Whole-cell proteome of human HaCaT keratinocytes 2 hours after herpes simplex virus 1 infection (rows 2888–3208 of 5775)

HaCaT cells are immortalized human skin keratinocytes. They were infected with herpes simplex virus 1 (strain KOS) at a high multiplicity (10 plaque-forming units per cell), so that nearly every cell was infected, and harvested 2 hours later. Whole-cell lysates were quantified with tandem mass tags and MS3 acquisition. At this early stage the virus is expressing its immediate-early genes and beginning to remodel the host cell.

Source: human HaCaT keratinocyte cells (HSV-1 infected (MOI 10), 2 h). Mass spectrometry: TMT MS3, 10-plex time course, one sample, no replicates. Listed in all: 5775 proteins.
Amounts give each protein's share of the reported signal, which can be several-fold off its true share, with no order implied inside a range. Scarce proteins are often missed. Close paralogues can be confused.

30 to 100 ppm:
* AARS2, Alanine--tRNA ligase, mitochondrial
* AATF, Protein AATF
* ACAP2, Arf-GAP with coiled-coil, ANK repeat and PH domain-containing protein 2
* ACBD3, Golgi resident protein GCP60
* ACSF3, Malonate--CoA ligase ACSF3, mitochondrial
* ACSS2, Acetyl-coenzyme A synthetase, cytoplasmic
* ACTR5, Actin-related protein 5
* ADI1, Acireductone dioxygenase
* AFTPH, Aftiphilin
* AGPAT3, 1-acyl-sn-glycerol-3-phosphate acyltransferase gamma
* AGPAT5, 1-acyl-sn-glycerol-3-phosphate acyltransferase epsilon
* AKR1C2, Aldo-keto reductase family 1 member C2
* ANAPC1, Anaphase-promoting complex subunit 1
* ANKRD11, Ankyrin repeat domain-containing protein 11
* APIP, Methylthioribulose-1-phosphate dehydratase
* APRT, Adenine phosphoribosyltransferase
* ARF4, ADP-ribosylation factor 4
* ARFGAP3, ADP-ribosylation factor GTPase-activating protein 3
* ARFIP2, Arfaptin-2
* ARHGEF18, Rho guanine nucleotide exchange factor 18
* ARHGEF5, Rho guanine nucleotide exchange factor 5
* ARL3, ADP-ribosylation factor-like protein 3
* ARPC1A, Actin-related protein 2/3 complex subunit 1A
* ASAP2, Arf-GAP with SH3 domain, ANK repeat and PH domain-containing protein 2
* ASCC2, Activating signal cointegrator 1 complex subunit 2
* ATF7IP, Activating transcription factor 7-interacting protein 1
* ATG2B, Autophagy-related protein 2 homolog B
* ATG7, Ubiquitin-like modifier-activating enzyme ATG7
* ATP2B4, Plasma membrane calcium-transporting ATPase 4
* ATP6V0A1, V-type proton ATPase 116 kDa subunit a 1
* ATP6V1G1, V-type proton ATPase subunit G 1
* AURKA, Aurora kinase A
* BABAM2, BRISC and BRCA1-A complex member 2
* BAG2, BAG family molecular chaperone regulator 2
* BCCIP, BRCA2 and CDKN1A-interacting protein
* BCL7B, B-cell CLL/lymphoma 7 protein family member B
* BICD1, Protein bicaudal D homolog 1
* BIN1, Myc box-dependent-interacting protein 1
* BLOC1S1, Biogenesis of lysosome-related organelles complex 1 subunit 1
* BRCA1, Breast cancer type 1 susceptibility protein
* BRD7, Bromodomain-containing protein 7
* BRD8, Bromodomain-containing protein 8
* BUD31, Protein BUD31 homolog
* C11orf98, Uncharacterized protein C11orf98
* C1D, Nuclear nucleic acid-binding protein C1D
* C1orf198, Uncharacterized protein C1orf198
* C9orf85, Uncharacterized protein C9orf85
* CACTIN, Splicing factor Cactin
* CCDC51, Mitochondrial potassium channel
* CCNK, Cyclin-K
* CDC42, Cell division control protein 42 homolog
* CDCA2, Cell division cycle-associated protein 2
* CDCP1, CUB domain-containing protein 1
* CDH3, Cadherin-3
* CDK6, Cyclin-dependent kinase 6
* CDK7, Cyclin-dependent kinase 7
* CDKAL1, Threonylcarbamoyladenosine tRNA methylthiotransferase
* CDYL, Chromodomain Y-like protein
* CEMIP2, Cell surface hyaluronidase CEMIP2
* CENPB, Major centromere autoantigen B
* CENPE, Centromere-associated protein E
* CENPH, Centromere protein H
* CEP350, Centrosome-associated protein 350
* CEP85, Centrosomal protein of 85 kDa
* CHD1L, Chromodomain-helicase-DNA-binding protein 1-like
* CHMP1B, Charged multivesicular body protein 1b
* CHMP4A, Charged multivesicular body protein 4a
* CHTOP, Chromatin target of PRMT1 protein
* CIR1, Corepressor interacting with RBPJ 1
* CIRBP, Cold-inducible RNA-binding protein
* COA3, Cytochrome c oxidase assembly factor 3 homolog, mitochondrial
* COMMD9, COMM domain-containing protein 9
* COQ9, Ubiquinone biosynthesis protein COQ9, mitochondrial
* COX6B1, Cytochrome c oxidase subunit 6B1
* CRK, Adapter molecule crk
* CST3, Cystatin-C
* CTBP1, C-terminal-binding protein 1
* CYB5A, Cytochrome b5
* DCAF8, DDB1- and CUL4-associated factor 8
* DCTD, Deoxycytidylate deaminase
* DDR1, Epithelial discoidin domain-containing receptor 1
* DDX10, Probable ATP-dependent RNA helicase DDX10
* DDX19A, ATP-dependent RNA helicase DDX19A
* DDX60, Probable ATP-dependent RNA helicase DDX60
* DERA, Deoxyribose-phosphate aldolase
* DGCR8, Microprocessor complex subunit DGCR8
* DHCR7, 7-dehydrocholesterol reductase
* DHPS, Deoxyhypusine synthase
* DICER1, Endoribonuclease Dicer
* DMAP1, DNA methyltransferase 1-associated protein 1
* DNAAF10, Dynein axonemal assembly factor 10
* DNAJB4, DnaJ homolog subfamily B member 4
* DNAJB6, DnaJ homolog subfamily B member 6
* DUS3L, tRNA-dihydrouridine(47) synthase [NAD(P)(+)]-like
* DYNLL2, Dynein light chain 2, cytoplasmic
* ECSIT, Evolutionarily conserved signaling intermediate in Toll pathway, mitochondrial
* EED, Polycomb protein EED
* EEF2K, Eukaryotic elongation factor 2 kinase
* EIF2B4, Translation initiation factor eIF2B subunit delta
* EIF4ENIF1, Eukaryotic translation initiation factor 4E transporter
* ENO2, Gamma-enolase
* EPHB3, Ephrin type-B receptor 3
* EPN1, Epsin-1
* EPS8, Epidermal growth factor receptor kinase substrate 8
* ERAL1, GTPase Era, mitochondrial
* ERCC2, General transcription and DNA repair factor IIH helicase subunit XPD
* ERCC5, DNA excision repair protein ERCC-5
* ERLEC1, Endoplasmic reticulum lectin 1
* EXOSC9, Exosome complex component RRP45
* FIP1L1, Pre-mRNA 3'-end-processing factor FIP1
* FKBP1A, Peptidyl-prolyl cis-trans isomerase FKBP1A
* FOSL1, Fos-related antigen 1
* FRG1, Protein FRG1
* GABPB1, GA-binding protein subunit beta-1
* GADD45GIP1, Large ribosomal subunit protein mL64
* GAK, Cyclin-G-associated kinase
* GATB, Glutamyl-tRNA(Gln) amidotransferase subunit B, mitochondrial
* GATC, Glutamyl-tRNA(Gln) amidotransferase subunit C, mitochondrial
* GATD3, Glutamine amidotransferase-like class 1 domain-containing protein 3, mitochondrial
* GBE1, 1,4-alpha-glucan-branching enzyme
* GCC1, GRIP and coiled-coil domain-containing protein 1
* GCC2, GRIP and coiled-coil domain-containing protein 2
* GDAP2, Ganglioside-induced differentiation-associated protein 2
* GMEB2, Glucocorticoid modulatory element-binding protein 2
* GNA13, Guanine nucleotide-binding protein subunit alpha-13
* GNAQ, Guanine nucleotide-binding protein G(q) subunit alpha
* GOLGA1, Golgin subfamily A member 1
* GPALPP1, GPALPP motifs-containing protein 1
* GPC1, Glypican-1
* GPD1L, Glycerol-3-phosphate dehydrogenase 1-like protein
* GPRC5A, Retinoic acid-induced protein 3
* GPRIN1, G protein-regulated inducer of neurite outgrowth 1
* GPX8, Probable glutathione peroxidase 8
* GRK2, Beta-adrenergic receptor kinase 1
* GSTCD, Glutathione S-transferase C-terminal domain-containing protein
* GTF2E1, General transcription factor IIE subunit 1
* GUK1, Guanylate kinase
* H2AZ1, Histone H2A.Z
* HACL1, 2-hydroxyacyl-CoA lyase 1
* HDHD2, Haloacid dehalogenase-like hydrolase domain-containing protein 2
* HEBP2, Heme-binding protein 2
* HELZ, Probable helicase with zinc finger domain
* HELZ2, 3'-5' exoribonuclease HELZ2
* HMGN5, High mobility group nucleosome-binding domain-containing protein 5
* HSBP1, Heat shock factor-binding protein 1
* HSD17B8, (3R)-3-hydroxyacyl-CoA dehydrogenase
* HYPK, Huntingtin-interacting protein K
* IFT81, Intraflagellar transport protein 81 homolog
* INPP5K, Inositol polyphosphate 5-phosphatase K
* IPO11, Importin-11
* IREB2, Iron-responsive element-binding protein 2
* ITGA3, Integrin alpha-3
* IVNS1ABP, Influenza virus NS1A-binding protein
* KANK2, KN motif and ankyrin repeat domain-containing protein 2
* KAT8, Histone acetyltransferase KAT8
* KIF1C, Kinesin-like protein KIF1C
* KIF20A, Kinesin-like protein KIF20A
* KIF22, Kinesin-like protein KIF22
* KRAS, GTPase KRas
* LANCL2, LanC-like protein 2
* LARS2, Leucine--tRNA ligase, mitochondrial
* LGALS3BP, Galectin-3-binding protein
* LLPH, Protein LLP homolog
* LRRFIP2, Leucine-rich repeat flightless-interacting protein 2
* LRSAM1, E3 ubiquitin-protein ligase LRSAM1
* LSM12, Protein LSM12
* LSM14A, Protein LSM14 homolog A
* LXN, Latexin
* M6PR, Cation-dependent mannose-6-phosphate receptor
* MACROH2A2, Core histone macro-H2A.2
* MAN2A1, Alpha-mannosidase 2
* MAT2B, Methionine adenosyltransferase 2 subunit beta
* MATN2, Matrilin-2
* MECP2, Methyl-CpG-binding protein 2
* MED13, Mediator of RNA polymerase II transcription subunit 13
* MGAT1, Alpha-1,3-mannosyl-glycoprotein 2-beta-N-acetylglucosaminyltransferase
* MGST3, Glutathione S-transferase 3, mitochondrial
* MID1, E3 ubiquitin-protein ligase Midline-1
* MKLN1, Muskelin
* MOCOS, Molybdenum cofactor sulfurase
* MORF4L1, Mortality factor 4-like protein 1
* MRPL41, Large ribosomal subunit protein mL41
* MRPS25, Small ribosomal subunit protein mS25
* MRPS27, Small ribosomal subunit protein mS27
* MRPS30, Large ribosomal subunit protein mL65
* MTCH2, Mitochondrial carrier homolog 2
* MTMR6, Phosphatidylinositol-3,5-bisphosphate 3-phosphatase MTMR6
* MTX3, Metaxin-3
* MVD, Diphosphomevalonate decarboxylase
* MVK, Mevalonate kinase
* MYO5B, Unconventional myosin-Vb
* MYO7A, Unconventional myosin-VIIa
* NAA25, N-alpha-acetyltransferase 25, NatB auxiliary subunit
* NCEH1, Neutral cholesterol ester hydrolase 1
* NCOR2, Nuclear receptor corepressor 2
* NDRG3, Protein NDRG3
* NDUFA4, Cytochrome c oxidase subunit NDUFA4
* NDUFAF1, Complex I intermediate-associated protein 30, mitochondrial
* NFRKB, Nuclear factor related to kappa-B-binding protein
* NHSL3, NHS-like protein 3
* NIF3L1, NIF3-like protein 1
* NSUN4, 5-cytosine rRNA methyltransferase NSUN4
* NSUN5, 28S rRNA (cytosine-C(5))-methyltransferase
* NUB1, NEDD8 ultimate buster 1
* NUBP1, Cytosolic Fe-S cluster assembly factor NUBP1
* NUMB, Protein numb homolog
* NUP85, Nuclear pore complex protein Nup85
* NXN, Nucleoredoxin
* OAS3, 2'-5'-oligoadenylate synthase 3
* OBSL1, Obscurin-like protein 1
* ORC3, Origin recognition complex subunit 3
* OSTF1, Osteoclast-stimulating factor 1
* PAAF1, Proteasomal ATPase-associated factor 1
* PAIP1, Polyadenylate-binding protein-interacting protein 1
* PAXX, Protein PAXX
* PDHA1, Pyruvate dehydrogenase E1 component subunit alpha, somatic form, mitochondrial
* PDIA5, Protein disulfide-isomerase A5
* PGP, Glycerol-3-phosphate phosphatase
* PHLDB1, Pleckstrin homology-like domain family B member 1
* PIGS, GPI-anchor transamidase component PIGS
* PINX1, PIN2/TERF1-interacting telomerase inhibitor 1
* PLEKHG3, Pleckstrin homology domain-containing family G member 3
* PMVK, Phosphomevalonate kinase
* POLB, DNA polymerase beta
* POLR1C, DNA-directed RNA polymerases I and III subunit RPAC1
* POLR3B, DNA-directed RNA polymerase III subunit RPC2
* POLR3E, DNA-directed RNA polymerase III subunit RPC5
* PPAT, Amidophosphoribosyltransferase
* PPP1R21, Protein phosphatase 1 regulatory subunit 21
* PPP2R5E, Serine/threonine-protein phosphatase 2A 56 kDa regulatory subunit epsilon isoform
* PPP4R3B, Serine/threonine-protein phosphatase 4 regulatory subunit 3B
* PQBP1, Polyglutamine-binding protein 1
* PRNP, Major prion protein
* PRPF18, Pre-mRNA-splicing factor 18
* PUM2, Pumilio homolog 2
* QRSL1, Glutamyl-tRNA(Gln) amidotransferase subunit A, mitochondrial
* RAB11FIP5, Rab11 family-interacting protein 5
* RAB4B, Ras-related protein Rab-4B
* RABL6, Rab-like protein 6
* RAD21, Double-strand-break repair protein rad21 homolog
* RAPGEF6, Rap guanine nucleotide exchange factor 6
* RBL1, Retinoblastoma-like protein 1
* RBM12, RNA-binding protein 12
* RBM3, RNA-binding protein 3
* RBMXL3, RNA-binding motif protein, X-linked-like-3
* RELA, Transcription factor p65
* RFC3, Replication factor C subunit 3
* RHEB, GTP-binding protein Rheb
* RHOA, Transforming protein RhoA
* RIN1, Ras and Rab interactor 1
* RLIG1, RNA ligase 1
* RMC1, Regulator of MON1-CCZ1 complex
* RPRD1B, Regulation of nuclear pre-mRNA domain-containing protein 1B
* RPTOR, Regulatory-associated protein of mTOR
* RPUSD2, Pseudouridylate synthase RPUSD2
* RSBN1L, Lysine-specific demethylase RSBN1L
* RSRC1, Serine/Arginine-related protein 53
* RXRA, Retinoic acid receptor RXR-alpha
* SAMM50, Sorting and assembly machinery component 50 homolog
* SAR1B, Small COPII coat GTPase SAR1B
* SCAMP3, Secretory carrier-associated membrane protein 3
* SEC24D, Protein transport protein Sec24D
* SEPHS1, Selenide, water dikinase 1
* SGTB, Small glutamine-rich tetratricopeptide repeat-containing protein beta
* SH3BGRL3, SH3 domain-binding glutamic acid-rich-like protein 3
* SH3PXD2A, SH3 and PX domain-containing protein 2A
* SHCBP1, SHC SH2 domain-binding protein 1
* SLC38A1, Sodium-coupled neutral amino acid symporter 1
* SMC5, Structural maintenance of chromosomes protein 5
* SMG6, Telomerase-binding protein EST1A
* SMPD4, Sphingomyelin phosphodiesterase 4
* SNF8, Vacuolar-sorting protein SNF8
* SNRPD1, Small nuclear ribonucleoprotein Sm D1
* SNRPD3, Small nuclear ribonucleoprotein Sm D3
* SNX27, Sorting nexin-27
* SNX33, Sorting nexin-33
* SPDL1, Protein Spindly
* SPOUT1, 28S rRNA (uridine-N(3))-methyltransferase
* SPTY2D1, Protein SPT2 homolog
* SRCAP, Helicase SRCAP
* SSNA1, Microtubule nucleation factor SSNA1
* STRN4, Striatin-4
* STX3, Syntaxin-3
* SUDS3, Sin3 histone deacetylase corepressor complex component SDS3
* TBC1D2B, TBC1 domain family member 2B
* TBL1X, F-box-like/WD repeat-containing protein TBL1X
* THG1L, Probable tRNA(His) guanylyltransferase
* TM9SF1, Transmembrane 9 superfamily member 1
* TMED2, Transmembrane emp24 domain-containing protein 2
* TMEM87A, Transmembrane protein 87A
* TOP3B, DNA topoisomerase 3-beta-1
* TP53BP2, Apoptosis-stimulating of p53 protein 2
* TP63, Tumor protein 63
* TPBG, Trophoblast glycoprotein
* TRAPPC13, Trafficking protein particle complex subunit 13
* TRAPPC8, Trafficking protein particle complex subunit 8
* TRRAP, Transformation/transcription domain-associated protein
* TTK, Dual specificity protein kinase TTK
* TUBB2A, Tubulin beta-2A chain
* TUBG1, Tubulin gamma-1 chain
* UBA3, NEDD8-activating enzyme E1 catalytic subunit
* UBXN7, UBX domain-containing protein 7
* UFD1, Ubiquitin recognition factor in ER-associated degradation protein 1
* USP25, Ubiquitin carboxyl-terminal hydrolase 25
* USP36, Ubiquitin carboxyl-terminal hydrolase 36
* UTP18, U3 small nucleolar RNA-associated protein 18 homolog
* UTP23, rRNA-processing protein UTP23 homolog
* VPS26B, Vacuolar protein sorting-associated protein 26B
* VPS28, Vacuolar protein sorting-associated protein 28 homolog
* VRK2, Serine/threonine-protein kinase VRK2
* WASHC4, WASH complex subunit 4
* WDR70, WD repeat-containing protein 70
* WIZ, Protein Wiz
* XPC, DNA repair protein complementing XP-C cells
* XRCC4, DNA repair protein XRCC4
* YIPF5, Protein YIPF5
* ZC3H7A, Zinc finger CCCH domain-containing protein 7A
* ZC3HC1, Zinc finger C3HC-type protein 1
* ZMIZ1, Zinc finger MIZ domain-containing protein 1
* ZMYM4, Zinc finger MYM-type protein 4
* ZNHIT3, Zinc finger HIT domain-containing protein 3